**qars-1, Probable glutamine--tRNA ligase, Caenorhabditis elegans [O62431]**

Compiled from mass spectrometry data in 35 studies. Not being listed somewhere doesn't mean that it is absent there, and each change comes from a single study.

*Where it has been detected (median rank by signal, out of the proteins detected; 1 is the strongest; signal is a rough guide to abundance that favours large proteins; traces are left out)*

• whole animal [rank 260 of 4700 (4 studies, 230 to 390)]
• gonad [rank 240 of 2500 (1 study)]
• young adult [rank 280 of 3000 (4 studies, 110 to 360)]
• larva [rank 410 of 3300 (1 study)]
• embryo [rank 320 of 1900 (1 study)]
• whole body [rank 530 of 4900 (10 studies, middle half 410 to 640)]
• germline [rank 210 of 720 (1 study)]
• L4 larva [rank 540 of 3800 (2 studies, 400 to 680)]
• intestine [rank 420 of 2100 (1 study)]
• whole organism [rank 590 of 4100 (6 studies, 300 to 790)]
• adult worm [rank 480 of 2100 (1 study)]
• gravid adult [rank 670 of 3400 (1 study)]
• dauer larva [rank 680 of 3100 (1 study)]
• whole worm [rank 670 of 1400 (1 study)]

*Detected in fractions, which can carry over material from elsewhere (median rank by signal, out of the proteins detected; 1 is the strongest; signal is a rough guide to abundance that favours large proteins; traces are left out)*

• whole animal, insoluble fraction [rank 270 of 3900 (1 study)]
• L4 larva, mitochondria [rank 380 of 5900 (1 study)]
• whole animal, polysomes [rank 300 of 2900 (1 study)]
• whole-animal lysate, insoluble fraction [rank 390 of 2700 (1 study)]
• whole-animal lysate, soluble fraction [rank 660 of 4000 (1 study)]

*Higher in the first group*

• whole daf-2(e1370) mutant Caenorhabditis elegans larvae; L3 larvae (exiting dauer) vs dauer larvae: 2.2-fold (n=3)
• insoluble fraction of lysate from non-synchronized hsp-17 deletion Caenorhabditis elegans heated at 37 °C; added Hsp16.2 vs no added chaperone: 1.9-fold (n=4)

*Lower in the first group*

• whole adult C. elegans worms; daf-2(e1370) vs wild type, both at day 15 of adulthood: 1.9-fold (n=4)

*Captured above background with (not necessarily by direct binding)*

• immunoprecipitates from wild-type Caenorhabditis elegans at day 5 of adulthood; anti-Lys48-linked polyubiquitin IP vs anti-FLAG control IP: 2.7-fold (n=3)
• oligo(dT) pull-downs from young adult wild-type Caenorhabditis elegans worms; UV-crosslinked vs non-crosslinked oligo(dT) capture, wild type: 6.4-fold (n=2)
• anti-GFP immunoprecipitates from Caenorhabditis elegans animals; ENDU-2::EGFP pull-down vs control pull-down: 8.9-fold (n=2)